**1,2-Anhydro-myo-inositol**

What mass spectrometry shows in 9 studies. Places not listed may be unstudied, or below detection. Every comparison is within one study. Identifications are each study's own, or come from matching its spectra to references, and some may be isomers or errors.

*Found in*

- seedling shoots (Arabidopsis thaliana) | 1 study
- cultured cells (Auxenochlorella protothecoides) | 1 study
- feces (Felis catus) | 1 study
- PC-3 cells (Homo sapiens) | 1 study
- cerebellum (Homo sapiens) | 1 study
- inferior temporal gyrus (Homo sapiens) | 1 study
- bone marrow-derived macrophages (Mus musculus) | 1 study
- cecal contents (Mus musculus with Bacteroides thetaiotaomicron with Clostridium sporogenes with Escherichia coli) | 1 study
- cecal contents (Mus musculus with Bacteroides thetaiotaomicron with Clostridium sporogenes with Escherichia coli with Clostridioides difficile) | 1 study
- whole plant (Oryza sativa) | 1 study
- feces (microbial community with Canis lupus familiaris) | 1 study